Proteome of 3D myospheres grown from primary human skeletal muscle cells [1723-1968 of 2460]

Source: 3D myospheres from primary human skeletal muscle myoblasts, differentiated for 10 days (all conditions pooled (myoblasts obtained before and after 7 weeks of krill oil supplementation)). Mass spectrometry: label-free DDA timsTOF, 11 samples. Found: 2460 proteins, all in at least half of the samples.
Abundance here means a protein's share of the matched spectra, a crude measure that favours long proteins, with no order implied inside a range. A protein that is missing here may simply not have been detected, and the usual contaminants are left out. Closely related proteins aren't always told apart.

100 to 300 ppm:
symbol	protein_id	description
ABCB6	Q9NP58	ATP-binding cassette sub-family B member 6
ABHD14B	Q96IU4	Putative protein-lysine deacylase ABHD14B
ACSS3	Q9H6R3	Acyl-CoA synthetase short-chain family member 3, mitochondrial
ACTL6A	O96019	Actin-like protein 6A
ADPRS	Q9NX46	ADP-ribosylhydrolase ARH3
ADSL	P30566	Adenylosuccinate lyase
AGPAT1	Q99943	1-acyl-sn-glycerol-3-phosphate acyltransferase alpha
ALDH16A1	Q8IZ83	Aldehyde dehydrogenase family 16 member A1
ALG2	Q9H553	Alpha-1,3/1,6-mannosyltransferase ALG2
ARL3	P36405	ADP-ribosylation factor-like protein 3
ARPC5	O15511	Actin-related protein 2/3 complex subunit 5
BOLA2	Q9H3K6	BolA-like protein 2
BOP1	Q14137	Ribosome biogenesis protein BOP1
CACYBP	Q9HB71	Calcyclin-binding protein
CD248	Q9HCU0	Endosialin
CDIPT	O14735	CDP-diacylglycerol--inositol 3-phosphatidyltransferase
CHMP4B	Q9H444	Charged multivesicular body protein 4b
CLPB	Q9H078	Mitochondrial disaggregase
CNBP	P62633	CCHC-type zinc finger nucleic acid binding protein
CNN2	Q99439	Calponin-2
COPS2	P61201	COP9 signalosome complex subunit 2
CPSF6	Q16630	Cleavage and polyadenylation specificity factor subunit 6
CRLF1	O75462	Cytokine receptor-like factor 1
CSRP1	P21291	Cysteine and glycine-rich protein 1
CUL4B	Q13620	Cullin-4B
CUTA	O60888	Protein CutA
CYB5B	O43169	Cytochrome b5 type B
CYCS	P99999	Cytochrome c
DAD1	P61803	Dolichyl-diphosphooligosaccharide--protein glycosyltransferase subunit DAD1
DCXR	Q7Z4W1	L-xylulose reductase
DHRS7B	Q6IAN0	Dehydrogenase/reductase SDR family member 7B
DHX30	Q7L2E3	ATP-dependent RNA helicase DHX30
DNAJC19	Q96DA6	Mitochondrial import inner membrane translocase subunit TIM14
DPM3	Q9P2X0	Dolichol-phosphate mannosyltransferase subunit 3
DRG1	Q9Y295	Developmentally-regulated GTP-binding protein 1
EBNA1BP2	Q99848	Probable rRNA-processing protein EBP2
EFEMP1	Q12805	EGF-containing fibulin-like extracellular matrix protein 1
EIF2AK2	P19525	Interferon-induced, double-stranded RNA-activated protein kinase
EIF4A2	Q14240	Eukaryotic initiation factor 4A-II
EIF4G2	P78344	Eukaryotic translation initiation factor 4 gamma 2
EIF5	P55010	Eukaryotic translation initiation factor 5
EMC3	Q9P0I2	ER membrane protein complex subunit 3
EMC4	Q5J8M3	ER membrane protein complex subunit 4
ENO2	P09104	Gamma-enolase
EPDR1	Q9UM22	Mammalian ependymin-related protein 1
GMPS	P49915	GMP synthase [glutamine-hydrolyzing]
GSDME	O60443	Gasdermin-E
HEBP1	Q9NRV9	Heme-binding protein 1
HEBP2	Q9Y5Z4	Heme-binding protein 2
HNRNPAB	Q99729	Heterogeneous nuclear ribonucleoprotein A/B
LMF2	Q9BU23	Lipase maturation factor 2
LOXL1	Q08397	Lysyl oxidase homolog 1
LRPAP1	P30533	Alpha-2-macroglobulin receptor-associated protein
MAGT1	Q9H0U3	Dolichyl-diphosphooligosaccharide--protein glycosyltransferase subunit MAGT1
MAN2A1	Q16706	Alpha-mannosidase 2
MAP2K2	P36507	Dual specificity mitogen-activated protein kinase kinase 2
MRPL24	Q96A35	Large ribosomal subunit protein uL24m
MRPL39	Q9NYK5	Large ribosomal subunit protein mL39
MRPS10	P82664	Small ribosomal subunit protein uS10m
NARS2	Q96I59	Asparaginyl-tRNA synthetase
NDUFB7	P17568	NADH dehydrogenase [ubiquinone] 1 beta subcomplex subunit 7
NECAP2	Q9NVZ3	Adaptin ear-binding coat-associated protein 2
NSFL1C	Q9UNZ2	NSFL1 cofactor p47
OPTN	Q96CV9	Optineurin
PDP1	Q9P0J1	[Pyruvate dehydrogenase [acetyl-transferring]]-phosphatase 1, mitochondrial
PGM2	Q96G03	Phosphopentomutase
PGRMC1	O00264	Membrane-associated progesterone receptor component 1
PHPT1	Q9NRX4	14 kDa phosphohistidine phosphatase
PLA2G2A	P14555	Phospholipase A2, membrane associated
POFUT2	Q9Y2G5	GDP-fucose protein O-fucosyltransferase 2
PRPF40A	O75400	Pre-mRNA-processing factor 40 homolog A
PSMB7	Q99436	Proteasome subunit beta type-7
PSMD9	O00233	26S proteasome non-ATPase regulatory subunit 9
PTDSS1	P48651	Phosphatidylserine synthase 1
PTMS	P20962	Parathymosin
RAB11FIP5	Q9BXF6	Rab11 family-interacting protein 5
RAB13	P51153	Ras-related protein Rab-13
RAB27B	O00194	Ras-related protein Rab-27B
RAB3GAP1	Q15042	Rab3 GTPase-activating protein catalytic subunit
RAD23B	P54727	UV excision repair protein RAD23 homolog B
RAE1	P78406	mRNA export factor RAE1
RARS2	Q5T160	Probable arginine--tRNA ligase, mitochondrial
RBM14	Q96PK6	RNA-binding protein 14
RETSAT	Q6NUM9	All-trans-retinol 13,14-reductase
RNPS1	Q15287	RNA-binding protein with serine-rich domain 1
RPL26	P61254	Large ribosomal subunit protein uL24
RPL35	P42766	Large ribosomal subunit protein uL29
RPP30	P78346	Ribonuclease P protein subunit p30
RPS21	P63220	Small ribosomal subunit protein eS21
SEPTIN8	Q92599	Septin-8
SLC27A1	Q6PCB7	Long-chain fatty acid transport protein 1
SMS	P52788	Spermine synthase
SNRPF	P62306	Small nuclear ribonucleoprotein F
SNX17	Q15036	Sorting nexin-17
SNX3	O60493	Sorting nexin-3
SPG7	Q9UQ90	Mitochondrial inner membrane m-AAA protease component paraplegin
SPR	P35270	Sepiapterin reductase
SRSF3	P84103	Serine/arginine-rich splicing factor 3
STX4	Q12846	Syntaxin-4
SUSD2	Q9UGT4	Sushi domain-containing protein 2
TBCA	O75347	Tubulin-specific chaperone A
TEX264	Q9Y6I9	Testis-expressed protein 264
TFAM	Q00059	Transcription factor A, mitochondrial
TGOLN2	O43493	Trans-Golgi network integral membrane protein 2
TMED3	Q9Y3Q3	Transmembrane emp24 domain-containing protein 3
TMEM205	Q6UW68	Transmembrane protein 205
TOR1AIP2	Q8NFQ8	Torsin-1A-interacting protein 2
TRIOBP	Q9H2D6	TRIO and F-actin-binding protein
TSG101	Q99816	Tumor susceptibility gene 101 protein
UBAP2L	Q14157	Ubiquitin-associated protein 2-like
UBE2N	P61088	Ubiquitin-conjugating enzyme E2 N
UQCRH	P07919	Cytochrome b-c1 complex subunit 6, mitochondrial
USP9X	Q93008	Ubiquitin carboxyl-terminal hydrolase 9X
VBP1	P61758	Prefoldin subunit 3
VPS18	Q9P253	Vacuolar protein sorting-associated protein 18 homolog
VPS35L	Q7Z3J2	VPS35 endosomal protein-sorting factor-like
WDR74	Q6RFH5	WD repeat-containing protein 74
ZW10	O43264	Centromere/kinetochore protein zw10 homolog

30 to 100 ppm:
gene	accession	name
AAAS	Q9NRG9	Aladin
ABCD1	P33897	ATP-binding cassette sub-family D member 1
ABI1	Q8IZP0	Abl interactor 1
ABI3BP	Q7Z7G0	Target of Nesh-SH3
AIMP1	Q12904	Aminoacyl tRNA synthase complex-interacting multifunctional protein 1
ALDH1A3	P47895	Retinaldehyde dehydrogenase 3
ALG1	Q9BT22	Chitobiosyldiphosphodolichol beta-mannosyltransferase
AMPD2	Q01433	AMP deaminase 2
ARHGEF2	Q92974	Rho guanine nucleotide exchange factor 2
ARL2	P36404	ADP-ribosylation factor-like protein 2
ASMTL	O95671	Probable bifunctional dTTP/UTP pyrophosphatase/methyltransferase protein
ATG7	O95352	Ubiquitin-like modifier-activating enzyme ATG7
ATP11C	Q8NB49	Phospholipid-transporting ATPase IG
BAG3	O95817	BAG family molecular chaperone regulator 3
BCKDHA	P12694	2-oxoisovalerate dehydrogenase subunit alpha, mitochondrial
BMP1	P13497	Bone morphogenetic protein 1
BPHL	Q86WA6	Serine hydrolase BPHL
BZW2	Q9Y6E2	eIF5-mimic protein 1
CD99	P14209	CD99 antigen
CDK5RAP3	Q96JB5	CDK5 regulatory subunit-associated protein 3
CHD4	Q14839	Chromodomain-helicase-DNA-binding protein 4
COX20	Q5RI15	Cytochrome c oxidase assembly protein COX20, mitochondrial
COX7A2	P14406	Cytochrome c oxidase subunit 7A2, mitochondrial
CRELD1	Q96HD1	Protein disulfide isomerase CRELD1
CSNK2A1	P68400	Casein kinase II subunit alpha
CUL1	Q13616	Cullin-1
DEGS1	O15121	Sphingolipid delta(4)-desaturase DES1
DIS3	Q9Y2L1	Exosome complex exonuclease RRP44
DNAJA2	O60884	DnaJ homolog subfamily A member 2
DST	Q03001	Dystonin
EARS2	Q5JPH6	Nondiscriminating glutamyl-tRNA synthetase EARS2, mitochondrial
EHD4	Q9H223	EH domain-containing protein 4
EMC10	Q5UCC4	ER membrane protein complex subunit 10
EMG1	Q92979	Ribosomal RNA small subunit methyltransferase NEP1
EML4	Q9HC35	Echinoderm microtubule-associated protein-like 4
EPS8	Q12929	Epidermal growth factor receptor kinase substrate 8
ERGIC2	Q96RQ1	Endoplasmic reticulum-Golgi intermediate compartment protein 2
ERGIC3	Q9Y282	Endoplasmic reticulum-Golgi intermediate compartment protein 3
ERMP1	Q7Z2K6	Endoplasmic reticulum metallopeptidase 1
FBXO22	Q8NEZ5	F-box only protein 22
FXR2	P51116	RNA-binding protein FXR2
GIPC1	O14908	PDZ domain-containing protein GIPC1
GRB2	P62993	Growth factor receptor-bound protein 2
HIGD2A	Q9BW72	HIG1 domain family member 2A, mitochondrial
HNRNPA0	Q13151	Heterogeneous nuclear ribonucleoprotein A0
HSPA12A	O43301	Heat shock 70 kDa protein 12A
HSPA13	P48723	Heat shock 70 kDa protein 13
IMP3	Q9NV31	U3 small nucleolar ribonucleoprotein protein IMP3
ITGB3	P05106	Integrin beta-3
ITM2B	Q9Y287	Integral membrane protein 2B
LACC1	Q8IV20	Purine nucleoside phosphorylase LACC1
LARP7	Q4G0J3	La-related protein 7
LDAH	Q9H6V9	Lipid droplet-associated hydrolase
LIMA1	Q9UHB6	LIM domain and actin-binding protein 1
LSM3	P62310	U6 snRNA-associated Sm-like protein LSm3
MAGOHB	Q96A72	Protein mago nashi homolog 2
MAP2K3	P46734	Dual specificity mitogen-activated protein kinase kinase 3
MECP2	P51608	Methyl-CpG-binding protein 2
MGP	P08493	Matrix Gla protein
MRPL19	P49406	Large ribosomal subunit protein bL19m
MRPS9	P82933	Small ribosomal subunit protein uS9m
MTHFD2	P13995	Bifunctional methylenetetrahydrofolate dehydrogenase/cyclohydrolase, mitochondrial
MTPN	P58546	Myotrophin
NAA15	Q9BXJ9	N-alpha-acetyltransferase 15, NatA auxiliary subunit
NAE1	Q13564	NEDD8-activating enzyme E1 regulatory subunit
NMNAT1	Q9HAN9	Nicotinamide/nicotinic acid mononucleotide adenylyltransferase 1
NMT1	P30419	Glycylpeptide N-tetradecanoyltransferase 1
NPM3	O75607	Nucleoplasmin-3
NPTN	Q9Y639	Neuroplastin
NUBPL	Q8TB37	Iron-sulfur cluster transfer protein NUBPL
NUP214	P35658	Nuclear pore complex protein Nup214
NUP35	Q8NFH5	Nucleoporin NUP35
OCIAD2	Q56VL3	OCIA domain-containing protein 2
OLA1	Q9NTK5	Obg-like ATPase 1
OSBP	P22059	Oxysterol-binding protein 1
P0DN76	P0DN76	
PAIP1	Q9H074	Polyadenylate-binding protein-interacting protein 1
PANK4	Q9NVE7	4'-phosphopantetheine phosphatase
PARS2	Q7L3T8	Probable proline--tRNA ligase, mitochondrial
PDLIM5	Q96HC4	PDZ and LIM domain protein 5
PEA15	Q15121	Astrocytic phosphoprotein PEA-15
PGRMC2	O15173	Membrane-associated progesterone receptor component 2
PLD1	Q13393	Phospholipase D1
PRPF4	O43172	U4/U6 small nuclear ribonucleoprotein Prp4
PUS1	Q9Y606	Pseudouridylate synthase 1 homolog
PWP2	Q15269	Periodic tryptophan protein 2 homolog
RAB8B	Q92930	Ras-related protein Rab-8B
RCC2	Q9P258	Protein RCC2
RETREG3	Q86VR2	Reticulophagy regulator 3
RMDN2	Q96LZ7	Regulator of microtubule dynamics protein 2
RMND1	Q9NWS8	Required for meiotic nuclear division protein 1 homolog
RNMT	O43148	mRNA cap guanine-N(7) methyltransferase
RPL19	P84098	Large ribosomal subunit protein eL19
RPL36	Q9Y3U8	Large ribosomal subunit protein eL36
RPL7L1	Q6DKI1	Ribosomal protein uL30-like
SAR1B	Q9Y6B6	Small COPII coat GTPase SAR1B
SDF2	Q99470	Stromal cell-derived factor 2
SELENBP1	Q13228	Methanethiol oxidase
SELENOF	O60613	Selenoprotein F
SLC25A10	Q9UBX3	Mitochondrial dicarboxylate carrier
SLC27A4	Q6P1M0	Long-chain fatty acid transport protein 4
SLC39A7	Q92504	Zinc transporter SLC39A7
SMC3	Q9UQE7	Structural maintenance of chromosomes protein 3
SMPD1	P17405	Sphingomyelin phosphodiesterase
SNRPA	P09012	U1 small nuclear ribonucleoprotein A
SNX8	Q9Y5X2	Sorting nexin-8
SORBS2	O94875	Sorbin and SH3 domain-containing protein 2
SPCS3	P61009	Signal peptidase complex subunit 3
SRI	P30626	Sorcin
SRSF4	Q08170	Serine/arginine-rich splicing factor 4
STAT2	P52630	Signal transducer and activator of transcription 2
STAU1	O95793	Double-stranded RNA-binding protein Staufen homolog 1
STK25	O00506	Serine/threonine-protein kinase 25
STS	P08842	Steryl-sulfatase
SURF1	Q15526	Surfeit locus protein 1
TK2	O00142	Thymidine kinase 2, mitochondrial
TLR2	O60603	Toll-like receptor 2
TMED5	Q9Y3A6	Transmembrane emp24 domain-containing protein 5
TMX4	Q9H1E5	Thioredoxin-related transmembrane protein 4
TRAM1	Q15629	Translocating chain-associated membrane protein 1
UAP1L1	Q3KQV9	UDP-N-acetylhexosamine pyrophosphorylase-like protein 1
UBXN4	Q92575	UBX domain-containing protein 4
UQCC1	Q9NVA1	Ubiquinol-cytochrome c reductase complex assembly factor 1
VAPB	O95292	Vesicle-associated membrane protein-associated protein B/C
WASHC2A	Q641Q2	WASH complex subunit 2A
YARS2	Q9Y2Z4	Tyrosine--tRNA ligase, mitochondrial
YKT6	O15498	Synaptobrevin homolog YKT6
ZNF326	Q5BKZ1	DBIRD complex subunit ZNF326